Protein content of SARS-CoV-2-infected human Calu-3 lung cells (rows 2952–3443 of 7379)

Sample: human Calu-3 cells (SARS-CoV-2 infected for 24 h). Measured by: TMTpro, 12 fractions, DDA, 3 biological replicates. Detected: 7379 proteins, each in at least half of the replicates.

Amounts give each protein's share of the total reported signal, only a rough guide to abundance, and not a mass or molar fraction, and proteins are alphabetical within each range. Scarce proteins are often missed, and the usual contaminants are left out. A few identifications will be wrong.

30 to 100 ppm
  AACS Acetoacetyl-CoA synthetase
  AARSD1 Alanyl-tRNA editing protein Aarsd1
  AATF Protein AATF
  ABHD14B Putative protein-lysine deacylase ABHD14B
  ACAP2 Arf-GAP with coiled-coil, ANK repeat and PH domain-containing protein 2
  ACSF3 Malonate--CoA ligase ACSF3, mitochondrial
  ADI1 Acireductone dioxygenase
  AGMAT Guanidino acid hydrolase, mitochondrial
  AK1 Adenylate kinase isoenzyme 1
  AKAP1 A-kinase anchor protein 1, mitochondrial
  AKAP8L A-kinase anchor protein 8-like
  ANAPC1 Anaphase-promoting complex subunit 1
  ANKFY1 Rabankyrin-5
  ANKHD1 Ankyrin repeat and KH domain-containing protein 1
  ANKRD22 Ankyrin repeat domain-containing protein 22
  ANXA8L1 Annexin A8-like protein 1
  AP1S1 AP-1 complex subunit sigma-1A
  AP1S3 AP-1 complex subunit sigma-3
  ARAP1 Arf-GAP with Rho-GAP domain, ANK repeat and PH domain-containing protein 1
  ARHGAP35 Rho GTPase-activating protein 35
  ARHGAP5 Rho GTPase-activating protein 5
  ARHGEF1 Rho guanine nucleotide exchange factor 1
  ARID2 AT-rich interactive domain-containing protein 2
  ARSA Arylsulfatase A
  ARSL Arylsulfatase L
  ASS1 Argininosuccinate synthase
  ATAD1 Outer mitochondrial transmembrane helix translocase
  ATP11B Phospholipid-transporting ATPase IF
  ATP6V1F V-type proton ATPase subunit F
  ATP9A Probable phospholipid-transporting ATPase IIA
  ATPAF1 ATP synthase mitochondrial F1 complex assembly factor 1
  ATR Serine/threonine-protein kinase ATR
  BAZ1A Bromodomain adjacent to zinc finger domain protein 1A
  BCKDHB 2-oxoisovalerate dehydrogenase subunit beta, mitochondrial
  BCR Breakpoint cluster region protein
  BNIP1 Vesicle transport protein SEC20
  BOD1L1 Biorientation of chromosomes in cell division protein 1-like 1
  BPNT2 Golgi-resident adenosine 3',5'-bisphosphate 3'-phosphatase
  BRD7 Bromodomain-containing protein 7
  CARHSP1 Calcium-regulated heat-stable protein 1
  CAV1 Caveolin-1
  CCDC134 Coiled-coil domain-containing protein 134
  CCDC51 Mitochondrial potassium channel
  CCN1 CCN family member 1
  CCNT1 Cyclin-T1
  CD2BP2 CD2 antigen cytoplasmic tail-binding protein 2
  CD81 CD81 antigen
  CDC23 Cell division cycle protein 23 homolog
  CGAS Cyclic GMP-AMP synthase
  CHAMP1 Chromosome alignment-maintaining phosphoprotein 1
  CHID1 Chitinase domain-containing protein 1
  CIT Citron Rho-interacting kinase
  CLASP2 CLIP-associating protein 2
  CLIP2 CAP-Gly domain-containing linker protein 2
  CMBL Carboxymethylenebutenolidase homolog
  CNNM4 Metal transporter CNNM4
  COA7 Cytochrome c oxidase assembly factor 7
  COG1 Conserved oligomeric Golgi complex subunit 1
  COG2 Conserved oligomeric Golgi complex subunit 2
  COMMD1 COMM domain-containing protein 1
  COQ5 2-methoxy-6-polyprenyl-1,4-benzoquinol methylase, mitochondrial
  COX15 Heme A synthase COX15
  COX7A2 Cytochrome c oxidase subunit 7A2, mitochondrial
  CRTAP Cartilage-associated protein
  CTBP1 C-terminal-binding protein 1
  CWC27 Spliceosome-associated protein CWC27 homolog
  CYP24A1 1,25-dihydroxyvitamin D(3) 24-hydroxylase, mitochondrial
  DAB2 Disabled homolog 2
  DCAF7 DDB1- and CUL4-associated factor 7
  DGLUCY D-glutamate cyclase, mitochondrial
  DHRS4 Dehydrogenase/reductase SDR family member 4
  DHRS7B Dehydrogenase/reductase SDR family member 7B
  DICER1 Endoribonuclease Dicer
  DIP2B Disco-interacting protein 2 homolog B
  DIPK2A Divergent protein kinase domain 2A
  DPAGT1 UDP-N-acetylglucosamine--dolichyl-phosphate N-acetylglucosaminephosphotransferase
  DPP7 Dipeptidyl peptidase 2
  DUS2 tRNA-dihydrouridine(20) synthase [NAD(P)+]-like
  EFR3A Protein EFR3 homolog A
  EHBP1L1 EH domain-binding protein 1-like protein 1
  EIF2B5 Translation initiation factor eIF2B subunit epsilon
  ELP1 Elongator complex protein 1
  EMC2 ER membrane protein complex subunit 2
  EMC4 ER membrane protein complex subunit 4
  ENDOD1 Endonuclease domain-containing 1 protein
  ENOPH1 Enolase-phosphatase E1
  EP400 E1A-binding protein p400
  EPS15L1 Epidermal growth factor receptor substrate 15-like 1
  EPS8 Epidermal growth factor receptor kinase substrate 8
  ERAL1 GTPase Era, mitochondrial
  ERCC2 General transcription and DNA repair factor IIH helicase subunit XPD
  ESRP2 Epithelial splicing regulatory protein 2
  ETFDH Electron transfer flavoprotein-ubiquinone oxidoreductase, mitochondrial
  EXD2 Exonuclease 3'-5' domain-containing protein 2
  EXOC1 Exocyst complex component 1
  EXOC3 Exocyst complex component 3
  EXOSC3 Exosome complex component RRP40
  EXOSC6 Exosome complex component MTR3
  EXOSC8 Exosome complex component RRP43
  F3 Tissue factor
  FA2H Fatty acid 2-hydroxylase
  FAM98A Protein FAM98A
  FANCD2 Fanconi anemia group D2 protein
  FASTKD5 FAST kinase domain-containing protein 5, mitochondrial
  FKBP11 Peptidyl-prolyl cis-trans isomerase FKBP11
  FNDC3A Fibronectin type-III domain-containing protein 3A
  FRRS1 Ferric-chelate reductase 1
  FYCO1 FYVE and coiled-coil domain-containing protein 1
  GABARAPL2 Gamma-aminobutyric acid receptor-associated protein-like 2
  GATB Glutamyl-tRNA(Gln) amidotransferase subunit B, mitochondrial
  GET4 Golgi to ER traffic protein 4 homolog
  GIPC1 PDZ domain-containing protein GIPC1
  GMPPA Mannose-1-phosphate guanylyltransferase regulatory subunit alpha
  GNA13 Guanine nucleotide-binding protein subunit alpha-13
  GOLPH3 Golgi phosphoprotein 3
  GPAT4 Glycerol-3-phosphate acyltransferase 4
  GPATCH4 G patch domain-containing protein 4
  GPC3 Glypican-3
  GPX4 Phospholipid hydroperoxide glutathione peroxidase GPX4
  GRIPAP1 GRIP1-associated protein 1
  GRK2 Beta-adrenergic receptor kinase 1
  GRN Progranulin
  GTF2B Transcription initiation factor IIB
  GTPBP6 Putative GTP-binding protein 6
  GYS1 Glycogen [starch] synthase, muscle
  H2AC21 Histone H2A type 2-B
  H2AX Histone H2AX
  H3C1 Histone H3.1
  H6PD GDH/6PGL endoplasmic bifunctional protein
  HELZ2 3'-5' exoribonuclease HELZ2
  HIRIP3 HIRA-interacting protein 3
  HLA-A HLA class I histocompatibility antigen, A alpha chain
  HMCES Abasic site processing protein HMCES
  HNRNPCL1 Heterogeneous nuclear ribonucleoprotein C-like 1
  HPCAL1 Hippocalcin-like protein 1
  HSD17B7 3-keto-steroid reductase/17-beta-hydroxysteroid dehydrogenase 7
  IBA57 Iron-sulfur cluster assembly factor IBA57, mitochondrial
  IGF1R Insulin-like growth factor 1 receptor
  IL6ST Interleukin-6 receptor subunit beta
  IMP4 U3 small nucleolar ribonucleoprotein protein IMP4
  INTS13 Integrator complex subunit 13
  ISOC2 Isochorismatase domain-containing protein 2
  ITM2B Integral membrane protein 2B
  ITSN2 Intersectin-2
  KAT7 Histone acetyltransferase KAT7
  KIDINS220 Kinase D-interacting substrate of 220 kDa
  KMT2A Histone-lysine N-methyltransferase 2A
  LAMTOR1 Ragulator complex protein LAMTOR1
  LGALS8 Galectin-8
  LLPH Protein LLP homolog
  LRWD1 Leucine-rich repeat and WD repeat-containing protein 1
  LSM14A Protein LSM14 homolog A
  MAN1B1 Endoplasmic reticulum mannosyl-oligosaccharide 1,2-alpha-mannosidase
  MAN2C1 Alpha-mannosidase 2C1
  MARS2 Methionine--tRNA ligase, mitochondrial
  MECP2 Methyl-CpG-binding protein 2
  MECR Enoyl-[acyl-carrier-protein] reductase, mitochondrial
  MEPCE 7SK snRNA methylphosphate capping enzyme
  MGAT2 Alpha-1,6-mannosyl-glycoprotein 2-beta-N-acetylglucosaminyltransferase
  MICU2 Calcium uptake protein 2, mitochondrial
  MLYCD Malonyl-CoA decarboxylase, mitochondrial
  MOB1B MOB kinase activator 1B
  MORC2 ATPase MORC2
  MORF4L1 Mortality factor 4-like protein 1
  MPHOSPH8 M-phase phosphoprotein 8
  MRPL2 Large ribosomal subunit protein uL2m
  MRPL27 Large ribosomal subunit protein bL27m
  MRPL34 Large ribosomal subunit protein bL34m
  MRPL50 Large ribosomal subunit protein mL50
  MRPS10 Small ribosomal subunit protein uS10m
  MRPS15 Small ribosomal subunit protein uS15m
  MSI2 RNA-binding protein Musashi homolog 2
  MSL1 Male-specific lethal 1 homolog
  MTIF2 Translation initiation factor IF-2, mitochondrial
  MX1 Interferon-induced GTP-binding protein Mx1
  NAGA Alpha-N-acetylgalactosaminidase
  NBEAL2 Neurobeachin-like protein 2
  NCAPG2 Condensin-2 complex subunit G2
  NCBP3 Nuclear cap-binding protein subunit 3
  NDUFAF7 Protein arginine methyltransferase NDUFAF7, mitochondrial
  NDUFB4 NADH dehydrogenase [ubiquinone] 1 beta subcomplex subunit 4
  NDUFB7 NADH dehydrogenase [ubiquinone] 1 beta subcomplex subunit 7
  NECTIN2 Nectin-2
  NEMP1 Nuclear envelope integral membrane protein 1
  NF1 Neurofibromin
  NFKB2 Nuclear factor NF-kappa-B p100 subunit
  NHSL3 NHS-like protein 3
  NIF3L1 NIF3-like protein 1
  NOP9 Nucleolar protein 9
  NT5C2 Cytosolic purine 5'-nucleotidase
  NT5DC3 5'-nucleotidase domain-containing protein 3
  NUDCD2 NudC domain-containing protein 2
  NUDT3 Diphosphoinositol polyphosphate phosphohydrolase 1
  NUP42 Nucleoporin NUP42
  NXN Nucleoredoxin
  PCIF1 mRNA (2'-O-methyladenosine-N(6)-)-methyltransferase
  PDCD4 Programmed cell death protein 4
  PDCL3 Phosducin-like protein 3
  PDP1 [Pyruvate dehydrogenase [acetyl-transferring]]-phosphatase 1, mitochondrial
  PDPK1 3-phosphoinositide-dependent protein kinase 1
  PFDN4 Prefoldin subunit 4
  PHYH Phytanoyl-CoA dioxygenase, peroxisomal
  PLAU Urokinase-type plasminogen activator
  PLXNA1 Plexin-A1
  POGZ Pogo transposable element with ZNF domain
  POLD3 DNA polymerase delta subunit 3
  POLR1G DNA-directed RNA polymerase I subunit RPA34
  POLRMT DNA-directed RNA polymerase, mitochondrial
  PPFIA1 Liprin-alpha-1
  PPFIBP1 Liprin-beta-1
  PPIH Peptidyl-prolyl cis-trans isomerase H
  PPP1CB Serine/threonine-protein phosphatase PP1-beta catalytic subunit
  PPP1R9B Neurabin-2
  PREPL Prolyl endopeptidase-like
  PRPSAP1 Phosphoribosyl pyrophosphate synthase-associated protein 1
  PRPSAP2 Phosphoribosyl pyrophosphate synthase-associated protein 2
  PRTFDC1 Phosphoribosyltransferase domain-containing protein 1
  PSMB10 Proteasome subunit beta type-10
  PSMB9 Proteasome subunit beta type-9
  PSMD10 26S proteasome non-ATPase regulatory subunit 10
  PTDSS1 Phosphatidylserine synthase 1
  PTER N-acetyltaurine hydrolase
  RAB27B Ras-related protein Rab-27B
  RAB29 Ras-related protein Rab-7L1
  RAB32 Ras-related protein Rab-32
  RAB43 Ras-related protein Rab-43
  RAB5B Ras-related protein Rab-5B
  RABGAP1 Rab GTPase-activating protein 1
  RABL3 Rab-like protein 3
  RAMAC RNA guanine-N7 methyltransferase activating subunit
  RANBP3 Ran-binding protein 3
  RBM26 RNA-binding protein 26
  RBM33 RNA-binding protein 33
  RBM6 RNA-binding protein 6
  RDH13 Retinol dehydrogenase 13
  RELA Transcription factor p65
  RER1 Protein RER1
  RETREG3 Reticulophagy regulator 3
  RNASET2 Ribonuclease T2
  RPS27L Ribosomal protein eS27-like
  RSL24D1 Probable ribosome biogenesis protein RLP24
  RTF1 RNA polymerase-associated protein RTF1 homolog
  RTF2 Replication termination factor 2
  SAAL1 Protein SAAL1
  SDHC Succinate dehydrogenase cytochrome b560 subunit, mitochondrial
  SEC61B Protein transport protein Sec61 subunit beta
  SELENOF Selenoprotein F
  SH2D4A SH2 domain-containing protein 4A
  SH3BGRL2 SH3 domain-binding glutamic acid-rich-like protein 2
  SIRT1 NAD-dependent protein deacetylase sirtuin-1
  SLC25A15 Mitochondrial ornithine transporter 1
  SLC26A2 Sulfate transporter
  SLC30A1 Proton-coupled zinc antiporter SLC30A1
  SLC35A4 SLC35A4 upstream open reading frame protein
  SMAP1 Stromal membrane-associated protein 1
  SMARCA1 SWI/SNF-related matrix-associated actin-dependent regulator of chromatin subfamily A member 1
  SMPDL3B Acid sphingomyelinase-like phosphodiesterase 3b
  SNX8 Sorting nexin-8
  SPECC1L Cytospin-A
  STAM Signal transducing adapter molecule 1
  STK26 Serine/threonine-protein kinase 26
  STRN3 Striatin-3
  STRN4 Striatin-4
  STX18 Syntaxin-18
  STX3 Syntaxin-3
  SURF1 Surfeit locus protein 1
  SYNE1 Nesprin-1
  SYVN1 E3 ubiquitin-protein ligase synoviolin
  TCF20 Transcription factor 20
  TCF25 Ribosome quality control complex subunit TCF25
  TFB1M Dimethyladenosine transferase 1, mitochondrial
  THNSL1 Threonine synthase-like 1
  THOC7 THO complex subunit 7
  TIGAR Fructose-2,6-bisphosphatase TIGAR
  TIMELESS Protein timeless homolog
  TIMM13 Mitochondrial import inner membrane translocase subunit Tim13
  TK1 Thymidine kinase, cytosolic
  TMBIM1 Protein lifeguard 3
  TMEM120A Transmembrane protein 120A
  TMEM165 Putative divalent cation/proton antiporter TMEM165
  TMEM201 Transmembrane protein 201
  TMSB4X Thymosin beta-4
  TMUB1 Transmembrane and ubiquitin-like domain-containing protein 1
  TOE1 Target of EGR1 protein 1
  TOMM22 Mitochondrial import receptor subunit TOM22 homolog
  TOR1A Torsin-1A
  TOR1B Torsin-1B
  TP53RK EKC/KEOPS complex subunit TP53RK
  TSR2 Pre-rRNA-processing protein TSR2 homolog
  TTC27 Tetratricopeptide repeat protein 27
  TUBA1A Tubulin alpha-1A chain
  TUBG1 Tubulin gamma-1 chain
  TUBGCP2 Gamma-tubulin complex component 2
  TXNDC9 Thioredoxin domain-containing protein 9
  UBE3C Ubiquitin-protein ligase E3C
  UBXN1 UBX domain-containing protein 1
  UIMC1 BRCA1-A complex subunit RAP80
  USP24 Ubiquitin carboxyl-terminal hydrolase 24
  USP34 Ubiquitin carboxyl-terminal hydrolase 34
  USP8 Ubiquitin carboxyl-terminal hydrolase 8
  VAMP8 Vesicle-associated membrane protein 8
  VPS52 Vacuolar protein sorting-associated protein 52 homolog
  VRK2 Serine/threonine-protein kinase VRK2
  VTA1 Vacuolar protein sorting-associated protein VTA1 homolog
  WAPL Wings apart-like protein homolog
  WASHC4 WASH complex subunit 4
  WDR55 WD repeat-containing protein 55
  WLS Protein wntless homolog
  YTHDF2 YTH domain-containing family protein 2
  YTHDF3 YTH domain-containing family protein 3
  ZFPL1 Zinc finger protein-like 1
  ZNF830 Zinc finger protein 830
  ZNHIT6 Box C/D snoRNA protein 1
  ZRANB2 Zinc finger Ran-binding domain-containing protein 2

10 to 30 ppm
  ABCB7 Iron-sulfur clusters transporter ABCB7, mitochondrial
  ABHD12 Lysophosphatidylserine lipase ABHD12
  ACAD11 Acyl-CoA dehydrogenase family member 11
  ACAD8 Isobutyryl-CoA dehydrogenase, mitochondrial
  ADGRG1 Adhesion G-protein coupled receptor G1
  ADO 2-aminoethanethiol dioxygenase
  AGFG2 Arf-GAP domain and FG repeat-containing protein 2
  AGTRAP Type-1 angiotensin II receptor-associated protein
  ARHGDIB Rho GDP-dissociation inhibitor 2
  ARMC8 Armadillo repeat-containing protein 8
  ATG16L1 Autophagy-related protein 16-1
  ATG3 Ubiquitin-like-conjugating enzyme ATG3
  AZGP1 Zinc-alpha-2-glycoprotein
  BANF1 Barrier-to-autointegration factor
  BCKDK Branched-chain alpha-ketoacid dehydrogenase kinase
  BCL9L B-cell CLL/lymphoma 9-like protein
  BLTP3A Bridge-like lipid transfer protein family member 3A
  BOLA3 BolA-like protein 3
  BRD2 Bromodomain-containing protein 2
  C8orf33 UPF0488 protein C8orf33
  CASP8 Caspase-8
  CBL E3 ubiquitin-protein ligase CBL
  CD74 HLA class II histocompatibility antigen gamma chain
  CDH3 Cadherin-3
  CDKN2AIP CDKN2A-interacting protein
  CLCN7 H(+)/Cl(-) exchange transporter 7
  CLU Clusterin
  CNNM3 Metal transporter CNNM3
  COG4 Conserved oligomeric Golgi complex subunit 4
  COG5 Conserved oligomeric Golgi complex subunit 5
  CSTF2T Cleavage stimulation factor subunit 2 tau variant
  CWC25 Pre-mRNA-splicing factor CWC25 homolog
  CYP20A1 Cytochrome P450 20A1
  DAGLB Diacylglycerol lipase-beta
  DAPK1 Death-associated protein kinase 1
  DDX51 ATP-dependent RNA helicase DDX51
  DFFA DNA fragmentation factor subunit alpha
  DGAT1 Diacylglycerol O-acyltransferase 1
  DGUOK Deoxyguanosine kinase, mitochondrial
  DNAJB2 DnaJ homolog subfamily B member 2
  DPP9 Dipeptidyl peptidase 9
  EFL1 Elongation factor-like GTPase 1
  EHMT1 Histone-lysine N-methyltransferase EHMT1
  ELOA Elongin-A
  EPS15 Epidermal growth factor receptor substrate 15
  EXOSC5 Exosome complex component RRP46
  FAM114A2 Protein FAM114A2
  FAM76B Protein FAM76B
  FCHO2 F-BAR domain only protein 2
  FOLR1 Folate receptor alpha
  FUNDC2 FUN14 domain-containing protein 2
  GCLM Glutamate--cysteine ligase regulatory subunit
  GDAP1 Ganglioside-induced differentiation-associated protein 1
  GFER FAD-linked sulfhydryl oxidase ALR
  GGA1 ADP-ribosylation factor-binding protein GGA1
  GGT1 Glutathione hydrolase 1 proenzyme
  GINS4 DNA replication complex GINS protein SLD5
  GLCE D-glucuronyl C5-epimerase
  GNA11 Guanine nucleotide-binding protein subunit alpha-11
  GPD1L Glycerol-3-phosphate dehydrogenase 1-like protein
  GSDMD Gasdermin-D
  H1-4 Histone H1.4
  HAGH Hydroxyacylglutathione hydrolase, mitochondrial
  HEATR3 HEAT repeat-containing protein 3
  HECTD1 E3 ubiquitin-protein ligase HECTD1
  HID1 Protein HID1
  HLA-DRB1 HLA class II histocompatibility antigen, DRB1 beta chain
  HMMR Hyaluronan mediated motility receptor
  HOMER1 Homer protein homolog 1
  HSP90B2P Putative endoplasmin-like protein
  IKZF3 Zinc finger protein Aiolos
  IL1RN Interleukin-1 receptor antagonist protein
  INPP4B Inositol polyphosphate 4-phosphatase type II
  INPPL1 Phosphatidylinositol 3,4,5-trisphosphate 5-phosphatase 2
  IRF3 Interferon regulatory factor 3
  IRGQ Immunity-related GTPase family Q protein
  ITCH E3 ubiquitin-protein ligase Itchy homolog
  ITPA Inosine triphosphate pyrophosphatase
  ITPR2 Inositol 1,4,5-trisphosphate-gated calcium channel ITPR2
  ITSN1 Intersectin-1
  JMJD6 Bifunctional arginine demethylase and lysyl-hydroxylase JMJD6
  KAT8 Histone acetyltransferase KAT8
  KIAA2013 Uncharacterized protein KIAA2013
  KIF22 Kinesin-like protein KIF22
  KRR1 KRR1 small subunit processome component homolog
  LPCAT1 Lysophosphatidylcholine acyltransferase 1
  LRP1 Prolow-density lipoprotein receptor-related protein 1
  LRRC8A Volume-regulated anion channel subunit LRRC8A
  LRSAM1 E3 ubiquitin-protein ligase LRSAM1
  LSM3 U6 snRNA-associated Sm-like protein LSm3
  LSM8 U6 snRNA-associated Sm-like protein LSm8
  MAP3K20 Mitogen-activated protein kinase kinase kinase 20
  MGAT4B Alpha-1,3-mannosyl-glycoprotein 4-beta-N-acetylglucosaminyltransferase B
  MRPL20 Large ribosomal subunit protein bL20m
  MRPS12 Small ribosomal subunit protein uS12m
  MTCL1 Microtubule cross-linking factor 1
  MTX3 Metaxin-3
  NCK1 SH2/SH3 adapter protein NCK1
  NDC1 Nucleoporin NDC1
  NEDD4L E3 ubiquitin-protein ligase NEDD4-like
  NHERF2 Na(+)/H(+) exchange regulatory cofactor NHE-RF2
  NSUN5 28S rRNA (cytosine-C(5))-methyltransferase
  NUBP2 Cytosolic Fe-S cluster assembly factor NUBP2
  NUBPL Iron-sulfur cluster transfer protein NUBPL
  NUDT16L1 Tudor-interacting repair regulator protein
  OCC1 Overexpressed in colon carcinoma 1 protein
  OSTF1 Osteoclast-stimulating factor 1
  PACS1 Phosphofurin acidic cluster sorting protein 1
  PAK1 Serine/threonine-protein kinase PAK 1
  PCCB Propionyl-CoA carboxylase beta chain, mitochondrial
  PI4K2A Phosphatidylinositol 4-kinase type 2-alpha
  PKN2 Serine/threonine-protein kinase N2
  PLA2G4A Cytosolic phospholipase A2
  PLBD1 Phospholipase B-like 1
  PLCG1 1-phosphatidylinositol 4,5-bisphosphate phosphodiesterase gamma-1
  POFUT2 GDP-fucose protein O-fucosyltransferase 2
  POLE DNA polymerase epsilon catalytic subunit A
  POLR3A DNA-directed RNA polymerase III subunit RPC1
  PPIL4 Peptidyl-prolyl cis-trans isomerase-like 4
  PPM1A Protein phosphatase 1A
  PPP1R2 Protein phosphatase inhibitor 2
  PPP2R5A Serine/threonine-protein phosphatase 2A 56 kDa regulatory subunit alpha isoform
  PSMG1 Proteasome assembly chaperone 1
  PTCD1 Pentatricopeptide repeat-containing protein 1, mitochondrial
  PTPN6 Tyrosine-protein phosphatase non-receptor type 6
  RAB11A Ras-related protein Rab-11A
  RAB27A Ras-related protein Rab-27A
  RAD23A UV excision repair protein RAD23 homolog A
  RBM45 RNA-binding protein 45
  RBM7 RNA-binding protein 7
  RBMS1 RNA-binding motif, single-stranded-interacting protein 1
  REEP6 Receptor expression-enhancing protein 6
  RHOB Rho-related GTP-binding protein RhoB
  RPIA Ribose-5-phosphate isomerase
  RPP30 Ribonuclease P protein subunit p30
  RPRD1A Regulation of nuclear pre-mRNA domain-containing protein 1A
  RRAGC Ras-related GTP-binding protein C
  SAMD9 Sterile alpha motif domain-containing protein 9
  SBNO1 Protein strawberry notch homolog 1
  SC5D Lathosterol oxidase
  SCO1 Protein SCO1 homolog, mitochondrial
  SEC14L2 SEC14-like protein 2
  SFXN3 Sideroflexin-3
  SH3GLB1 Endophilin-B1
  SIGIRR Single Ig IL-1-related receptor
  SKP2 S-phase kinase-associated protein 2
  SLC19A3 Thiamine transporter 2
  SLC25A17 Peroxisomal membrane protein PMP34
  SLC29A1 Equilibrative nucleoside transporter 1
  SMG1 Serine/threonine-protein kinase SMG1
  SPATS2 Spermatogenesis-associated serine-rich protein 2
  SPG21 Maspardin
  TAF9 Transcription initiation factor TFIID subunit 9
  TAPBP Tapasin
  TARS2 Threonine--tRNA ligase, mitochondrial
  TIMM23 Mitochondrial import inner membrane translocase subunit Tim23
  TJP3 Tight junction protein ZO-3
  TMEM11 Transmembrane protein 11, mitochondrial
  TMEM41A Transmembrane protein 41A
  TOLLIP Toll-interacting protein
  TPBG Trophoblast glycoprotein
  TSPAN13 Tetraspanin-13
  TUBB2B Tubulin beta-2B chain
  UBE3A Ubiquitin-protein ligase E3A
  UGT1A10 UDP-glucuronosyltransferase 1A10
  UQCC1 Ubiquinol-cytochrome c reductase complex assembly factor 1
  UQCC2 Ubiquinol-cytochrome c reductase complex assembly factor 2
  UTP3 Something about silencing protein 10
  VMA21 Vacuolar ATPase assembly integral membrane protein VMA21
  VPS16 Vacuolar protein sorting-associated protein 16 homolog
  WARS2 Tryptophan--tRNA ligase, mitochondrial
  WASL Actin nucleation-promoting factor WASL
  WDR77 Methylosome protein WDR77
  WIZ Protein Wiz
  XRN1 5'-3' exoribonuclease 1
  ZMAT2 Zinc finger matrin-type protein 2
  ZNF765 Zinc finger protein 765
  ZNFX1 NFX1-type zinc finger-containing protein 1